## ORM1, Alpha-1-acid glycoprotein in Felis catus

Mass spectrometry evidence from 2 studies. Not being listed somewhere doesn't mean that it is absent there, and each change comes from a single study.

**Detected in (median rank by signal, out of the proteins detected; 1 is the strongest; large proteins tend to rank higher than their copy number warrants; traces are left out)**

• blood serum — #21 of 140 (1 study)
• renal medulla — #140 of 2400 (1 study)
• renal cortex — #490 of 2600 (1 study)